**YqcC-like domain-containing protein (PA4698), Pseudomonas aeruginosa**

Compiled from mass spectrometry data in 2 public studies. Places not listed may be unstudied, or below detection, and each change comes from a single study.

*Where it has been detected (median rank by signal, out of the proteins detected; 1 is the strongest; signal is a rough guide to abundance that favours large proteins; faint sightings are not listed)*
* cultured cells: no. 1700 of 2600 (1 study)

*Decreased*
* oxaborole-resistant mutant 5 vs wild type, in Pseudomonas aeruginosa cultured in LB medium to early stationary phase: 2.3x (n=4)
* oxaborole-resistant mutant 7 vs wild type, in Pseudomonas aeruginosa cultured in LB medium to early stationary phase: 2.3x (n=4)
* oxaborole-resistant mutant 11 vs wild type, in Pseudomonas aeruginosa cultured in LB medium to early stationary phase: 2.7x (n=4)